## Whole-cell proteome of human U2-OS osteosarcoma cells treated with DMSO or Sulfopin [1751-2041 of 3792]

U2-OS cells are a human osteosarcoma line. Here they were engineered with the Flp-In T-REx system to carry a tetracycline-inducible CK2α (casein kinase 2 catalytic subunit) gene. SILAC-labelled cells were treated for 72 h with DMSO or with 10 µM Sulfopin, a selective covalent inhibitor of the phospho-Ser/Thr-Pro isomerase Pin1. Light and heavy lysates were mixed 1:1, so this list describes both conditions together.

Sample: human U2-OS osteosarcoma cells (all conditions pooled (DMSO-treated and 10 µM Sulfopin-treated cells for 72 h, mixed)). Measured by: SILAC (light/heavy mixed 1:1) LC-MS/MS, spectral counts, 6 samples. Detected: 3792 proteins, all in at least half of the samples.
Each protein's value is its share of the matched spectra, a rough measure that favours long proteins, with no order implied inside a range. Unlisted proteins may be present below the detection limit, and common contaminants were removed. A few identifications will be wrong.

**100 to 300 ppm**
* AASDHPPT – L-aminoadipate-semialdehyde dehydrogenase-phosphopantetheinyl transferase
* ACOT9 – Acyl-coenzyme A thioesterase 9, mitochondrial
* AHCTF1 – Protein ELYS
* AKAP8 – A-kinase anchor protein 8
* AP1S1 – AP-1 complex subunit sigma-1A
* AP3M2/AP3M1 – AP-3 complex subunit mu-2
* ATP2B1/ATP2B2 – Plasma membrane calcium-transporting ATPase 1
* CAP2 – Adenylyl cyclase-associated protein 2
* CBFB – Core-binding factor subunit beta
* CDO1 – Cysteine dioxygenase type 1
* COMMD3 – COMM domain-containing protein 3
* CPSF2 – Cleavage and polyadenylation specificity factor subunit 2
* CSRP2 – Cysteine and glycine-rich protein 2
* DPF1/DPF3/DPF2 – Zinc finger protein neuro-d4
* ECHDC1 – Ethylmalonyl-CoA decarboxylase
* EHBP1L1 – EH domain-binding protein 1-like protein 1
* EXOSC6 – Exosome complex component MTR3
* FIP1L1 – Pre-mRNA 3'-end-processing factor FIP1
* FKBP8 – Peptidyl-prolyl cis-trans isomerase FKBP8
* FOXL2/FOXK1 – Forkhead box protein L2
* GGA1 – ADP-ribosylation factor-binding protein GGA1
* GINS2 – DNA replication complex GINS protein PSF2
* GMPPA – Mannose-1-phosphate guanylyltransferase regulatory subunit alpha
* GMPPB – Mannose-1-phosphate guanylyltransferase catalytic subunit beta
* GNPDA2 – Glucosamine-6-phosphate deaminase 2
* GSPT2 – Eukaryotic peptide chain release factor GTP-binding subunit ERF3B
* GTF3C2 – General transcription factor 3C polypeptide 2
* HDGFL2 – Hepatoma-derived growth factor-related protein 2
* IK – Protein Red
* LGALS3BP – Galectin-3-binding protein
* LIG3 – DNA ligase 3
* LIN7A/LIN7B/LIN7C – Protein lin-7 homolog A
* MGST3 – Glutathione S-transferase 3, mitochondrial
* MMUT – Methylmalonyl-CoA mutase, mitochondrial
* MRPL12 – Large ribosomal subunit protein bL12m
* MRPS22 – Small ribosomal subunit protein mS22
* MYO6 – Unconventional myosin-VI
* NCSTN – Nicastrin
* NDUFA12 – NADH dehydrogenase [ubiquinone] 1 alpha subcomplex subunit 12
* NECAP1 – Adaptin ear-binding coat-associated protein 1
* NIPSNAP1 – Protein NipSnap homolog 1
* NT5DC1 – 5'-nucleotidase domain-containing protein 1
* NUP153 – Nuclear pore complex protein Nup153
* OSBPL10 – Oxysterol-binding protein-related protein 10
* PIGT – GPI-anchor transamidase component PIGT
* PLAUR – Urokinase plasminogen activator surface receptor
* PLCG1 – 1-phosphatidylinositol 4,5-bisphosphate phosphodiesterase gamma-1
* PPM1A – Protein phosphatase 1A
* PPP6C – Serine/threonine-protein phosphatase 6 catalytic subunit
* PRIM2 – DNA primase large subunit
* PSMG2 – Proteasome assembly chaperone 2
* PSPC1 – Paraspeckle component 1
* RBM17 – Splicing factor 45
* RBM42 – RNA-binding protein 42
* RCN1 – Reticulocalbin-1
* RNF114 – E3 ubiquitin-protein ligase RNF114
* RPL34 – Large ribosomal subunit protein eL34
* RPP30 – Ribonuclease P protein subunit p30
* RPS28 – Small ribosomal subunit protein eS28
* SDCBP – Syntenin-1
* SEC24B – Protein transport protein Sec24B
* SEC63 – Translocation protein SEC63 homolog
* SHC1/SHC2 – SHC-transforming protein 1
* SLC16A1 – Monocarboxylate transporter 1
* SMYD5 – Protein-lysine N-trimethyltransferase SMYD5
* SNRPC – U1 small nuclear ribonucleoprotein C
* SPATS2L – SPATS2-like protein
* SPC24 – Kinetochore protein Spc24
* SRXN1 – Sulfiredoxin-1
* THOP1 – Thimet oligopeptidase
* TKFC – Triokinase/FMN cyclase
* TNS2/TNS3 – Tensin-2
* TRA2A – Transformer-2 protein homolog alpha
* TRNT1 – CCA tRNA nucleotidyltransferase 1, mitochondrial
* TTC27 – Tetratricopeptide repeat protein 27
* UBAP2 – Ubiquitin-associated protein 2
* UPP1 – Uridine phosphorylase 1
* UTP20 – Small subunit processome component 20 homolog
* VBP1 – Prefoldin subunit 3
* XAB2 – Pre-mRNA-splicing factor SYF1
* YTHDF1 – YTH domain-containing family protein 1
* ZRANB2 – Zinc finger Ran-binding domain-containing protein 2

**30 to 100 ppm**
* AAMP – Angio-associated migratory cell protein
* ABLIM1 – Actin-binding LIM protein 1
* ACP1 – Low molecular weight phosphotyrosine protein phosphatase
* AGFG1 – Arf-GAP domain and FG repeat-containing protein 1
* AGO2 – Protein argonaute-2
* AIFM1 – Apoptosis-inducing factor 1, mitochondrial
* AP3S1 – AP-3 complex subunit sigma-1
* ARFGAP2 – ADP-ribosylation factor GTPase-activating protein 2
* ASH2L – Set1/Ash2 histone methyltransferase complex subunit ASH2
* ATP5MF – ATP synthase F(0) complex subunit f, mitochondrial
* ATXN2 – Ataxin-2
* AUP1 – Lipid droplet-regulating VLDL assembly factor AUP1
* BAX – Apoptosis regulator BAX
* BCAT2 – Branched-chain-amino-acid aminotransferase, mitochondrial
* BROX – BRO1 domain-containing protein BROX
* CAST – Calpastatin
* CD9 – CD9 antigen
* CDC23 – Cell division cycle protein 23 homolog
* CDK5RAP3 – CDK5 regulatory subunit-associated protein 3
* CHCHD2P9/CHCHD2 – Putative coiled-coil-helix-coiled-coil-helix domain-containing protein CHCHD2P9, mitochondrial
* CIRBP – Cold-inducible RNA-binding protein
* CKMT1A/CKMT2 – Creatine kinase U-type, mitochondrial
* CLASP2 – CLIP-associating protein 2
* COIL – Coilin
* COMMD2 – COMM domain-containing protein 2
* CSK/MATK – Tyrosine-protein kinase CSK
* CSNK1A1/CSNK1A1L – Casein kinase I isoform alpha
* CTSA – Lysosomal protective protein
* CXADR – Coxsackievirus and adenovirus receptor
* CYB5A – Cytochrome b5
* DAD1 – Dolichyl-diphosphooligosaccharide--protein glycosyltransferase subunit DAD1
* DARS2 – Aspartate--tRNA ligase, mitochondrial
* DCAF13 – DDB1- and CUL4-associated factor 13
* DDX24 – ATP-dependent RNA helicase DDX24
* DECR1 – 2,4-dienoyl-CoA reductase [(3E)-enoyl-CoA-producing], mitochondrial
* DERL1 – Derlin-1
* DHFR/DHFR2 – Dihydrofolate reductase
* DHX36 – ATP-dependent DNA/RNA helicase DHX36
* DIDO1 – Death-inducer obliterator 1
* DLGAP5 – Disks large-associated protein 5
* ECD – Protein ecdysoneless homolog
* ECH1 – Delta(3,5)-Delta(2,4)-dienoyl-CoA isomerase, mitochondrial
* EIF2D – Eukaryotic translation initiation factor 2D
* EIF3J – Eukaryotic translation initiation factor 3 subunit J
* ELOVL1 – Very long chain fatty acid elongase 1
* ELP3 – Elongator complex protein 3
* EMC3 – ER membrane protein complex subunit 3
* ERH – Enhancer of rudimentary homolog
* ESF1 – ESF1 homolog
* EXOSC7 – Exosome complex component RRP42
* FAHD1 – Oxaloacetate tautomerase FAHD1, mitochondrial
* FAHD2B/FAHD2A – Oxaloacetate tautomerase FAHD2B, mitochondrial
* FAM162A – Protein FAM162A
* FAM98A – Protein FAM98A
* FASTKD2 – FAST kinase domain-containing protein 2, mitochondrial
* FBXL18 – F-box/LRR-repeat protein 18
* FLAD1 – FAD synthase
* FLOT1 – Flotillin-1
* FMNL1 – Formin-like protein 1
* FTH1 – Ferritin heavy chain
* GCSH – Glycine cleavage system H protein, mitochondrial
* GEMIN4 – Gem-associated protein 4
* GID8 – Glucose-induced degradation protein 8 homolog
* GINS4 – DNA replication complex GINS protein SLD5
* GIT1 – ARF GTPase-activating protein GIT1
* GLA – Alpha-galactosidase A
* GLMN – Glomulin
* GNA14/GNAZ/GNA11/… – Guanine nucleotide-binding protein subunit alpha-14
* GOLPH3L/GOLPH3 – Golgi phosphoprotein 3-like
* GOLT1B – Vesicle transport protein GOT1B
* GORASP2 – Golgi reassembly-stacking protein 2
* GPKOW – G-patch domain and KOW motifs-containing protein
* GPX8 – Probable glutathione peroxidase 8
* GSDME – Gasdermin-E
* GSTK1 – Glutathione S-transferase kappa 1
* GTF2B – Transcription initiation factor IIB
* GTF2F1 – General transcription factor IIF subunit 1
* HADH – Hydroxyacyl-coenzyme A dehydrogenase, mitochondrial
* HDAC1 – Histone deacetylase 1
* HSD17B12 – Very-long-chain 3-oxoacyl-CoA reductase
* IFIT5 – Interferon-induced protein with tetratricopeptide repeats 5
* INTS13 – Integrator complex subunit 13
* INTS14 – Integrator complex subunit 14
* ITGA5 – Integrin alpha-5
* LACTB2 – Endoribonuclease LACTB2
* LAMP1 – Lysosome-associated membrane glycoprotein 1
* LSG1 – Large subunit GTPase 1 homolog
* LSM2 – U6 snRNA-associated Sm-like protein LSm2
* MAD2L1 – Mitotic spindle assembly checkpoint protein MAD2A
* MAGEA1 – Melanoma-associated antigen 1
* MAP1A – Microtubule-associated protein 1A
* MAP7D1 – MAP7 domain-containing protein 1
* MCCC2 – Methylcrotonoyl-CoA carboxylase beta chain, mitochondrial
* MEAK7 – MTOR-associated protein MEAK7
* METAP2 – Methionine aminopeptidase 2
* METTL1 – tRNA (guanine-N(7)-)-methyltransferase
* METTL3 – N(6)-adenosine-methyltransferase catalytic subunit METTL3
* MRPL19 – Large ribosomal subunit protein bL19m
* MRPL22 – Large ribosomal subunit protein uL22m
* MRPL28 – Large ribosomal subunit protein bL28m
* MRPL37 – Large ribosomal subunit protein mL37
* MRPS17 – Small ribosomal subunit protein uS17m
* MRPS23 – Small ribosomal subunit protein mS23
* MRPS7 – Small ribosomal subunit protein uS7m
* MTDH – Protein LYRIC
* NAPG – Gamma-soluble NSF attachment protein
* NBN – Nibrin
* NDUFA10 – NADH dehydrogenase [ubiquinone] 1 alpha subcomplex subunit 10, mitochondrial
* NDUFB11 – NADH dehydrogenase [ubiquinone] 1 beta subcomplex subunit 11, mitochondrial
* NDUFB6 – NADH dehydrogenase [ubiquinone] 1 beta subcomplex subunit 6
* NDUFS2 – NADH dehydrogenase [ubiquinone] iron-sulfur protein 2, mitochondrial
* NECTIN2 – Nectin-2
* NFKB1 – Nuclear factor NF-kappa-B p105 subunit
* NIF3L1 – NIF3-like protein 1
* NOA1 – Nitric oxide-associated protein 1
* NOB1 – RNA-binding protein NOB1
* NOL9 – Polynucleotide 5'-hydroxyl-kinase NOL9
* NTPCR – Cancer-related nucleoside-triphosphatase
* NUFIP2 – FMR1-interacting protein NUFIP2
* NUP188 – Nucleoporin NUP188
* ORC3 – Origin recognition complex subunit 3
* PARVB/PARVA – Beta-parvin
* PATL1 – Protein PAT1 homolog 1
* PCBD1 – Pterin-4-alpha-carbinolamine dehydratase
* PCID2 – PCI domain-containing protein 2
* PIGS – GPI-anchor transamidase component PIGS
* PITPNA – Phosphatidylinositol transfer protein alpha isoform
* PLCD3 – 1-phosphatidylinositol 4,5-bisphosphate phosphodiesterase delta-3
* PODXL – Podocalyxin
* POLD2 – DNA polymerase delta subunit 2
* POLR1E – DNA-directed RNA polymerase I subunit RPA49
* POLR2H – DNA-directed RNA polymerases I, II, and III subunit RPABC3
* POU2F2/POU2F1/POU2F3 – POU domain, class 2, transcription factor 2
* PPP1R9B/PPP1R9A – Neurabin-2
* PPP4R2 – Serine/threonine-protein phosphatase 4 regulatory subunit 2
* PQBP1 – Polyglutamine-binding protein 1
* PROCR – Endothelial protein C receptor
* PRPSAP2 – Phosphoribosyl pyrophosphate synthase-associated protein 2
* PRR11 – Proline-rich protein 11
* PSMD10 – 26S proteasome non-ATPase regulatory subunit 10
* PSMD9 – 26S proteasome non-ATPase regulatory subunit 9
* PSME4 – Proteasome activator complex subunit 4
* PSMG1 – Proteasome assembly chaperone 1
* PTGR1 – Prostaglandin reductase 1
* PTMA – Prothymosin alpha
* PTPA – Serine/threonine-protein phosphatase 2A activator
* QKI – KH domain-containing RNA-binding protein QKI
* QNG1 – Queuosine 5'-phosphate N-glycosylase/hydrolase
* QSOX2 – Sulfhydryl oxidase 2
* RAB35 – Ras-related protein Rab-35
* RANBP6 – Ran-binding protein 6
* RBM12B – RNA-binding protein 12B
* RBP1 – Retinol-binding protein 1
* RCN2 – Reticulocalbin-2
* RHOT2 – Mitochondrial Rho GTPase 2
* RING1 – E3 ubiquitin-protein ligase RING1
* RPEL1/RPE – Ribulose-phosphate 3-epimerase-like protein 1
* RRM2B – Ribonucleoside-diphosphate reductase subunit M2 B
* RTF1 – RNA polymerase-associated protein RTF1 homolog
* SACM1L – Phosphatidylinositol-3-phosphatase SAC1
* SAFB2 – Scaffold attachment factor B2
* SCYL1 – N-terminal kinase-like protein
* SEC11A – Signal peptidase complex catalytic subunit SEC11A
* SEC61A1/SEC61A2 – Protein transport protein Sec61 subunit alpha isoform 1
* SGPL1 – Sphingosine-1-phosphate lyase 1
* SH3PXD2B – SH3 and PX domain-containing protein 2B
* SLC25A1 – Tricarboxylate transport protein, mitochondrial
* SMARCB1 – SWI/SNF-related matrix-associated actin-dependent regulator of chromatin subfamily B member 1
* SMG8 – Nonsense-mediated mRNA decay factor SMG8
* SMN1 – Survival motor neuron protein
* SNRPB2 – U2 small nuclear ribonucleoprotein B''
* SNX5 – Sorting nexin-5
* SNX9 – Sorting nexin-9
* SPCS2 – Signal peptidase complex subunit 2
* STAM – Signal transducing adapter molecule 1
* STAMBP – STAM-binding protein
* STAU2 – Double-stranded RNA-binding protein Staufen homolog 2
* SYAP1 – Synapse-associated protein 1
* TACO1 – Translational activator of cytochrome c oxidase 1
* TBL1X/TBL1Y/TBL1XR1 – F-box-like/WD repeat-containing protein TBL1X
* TERF2IP – Telomeric repeat-binding factor 2-interacting protein 1
* THOC3 – THO complex subunit 3
* TM9SF2 – Transmembrane 9 superfamily member 2
* TMED9 – Transmembrane emp24 domain-containing protein 9
* TMEM126A – Transmembrane protein 126A
* TMEM214 – Transmembrane protein 214
* TPM4 – Tropomyosin alpha-4 chain
* TPRKB – EKC/KEOPS complex subunit TPRKB
* TPX2 – Targeting protein for Xklp2
* TRIP12 – E3 ubiquitin-protein ligase TRIP12
* TRMT6 – tRNA (adenine(58)-N(1))-methyltransferase non-catalytic subunit TRM6
* TRRAP – Transformation/transcription domain-associated protein
* TTC1 – Tetratricopeptide repeat protein 1
* UBE2M – NEDD8-conjugating enzyme Ubc12
* UBE2R2 – Ubiquitin-conjugating enzyme E2 R2
* UBE2T – Ubiquitin-conjugating enzyme E2 T
* UBLCP1 – Ubiquitin-like domain-containing CTD phosphatase 1
* UNC13D – Protein unc-13 homolog D
* URB1 – Nucleolar pre-ribosomal-associated protein 1
* USP3 – Ubiquitin carboxyl-terminal hydrolase 3
* USP9Y/USP9X – Ubiquitin carboxyl-terminal hydrolase 9Y
* VAC14 – Protein VAC14 homolog
* VPS28 – Vacuolar protein sorting-associated protein 28 homolog
* WDR18 – WD repeat-containing protein 18
* WDR6 – tRNA (34-2'-O)-methyltransferase regulator WDR6
* WDR70 – WD repeat-containing protein 70
* WTAP – Pre-mRNA-splicing regulator WTAP
* YTHDF3 – YTH domain-containing family protein 3
* ZFP36L2/ZFP36L1 – mRNA decay activator protein ZFP36L2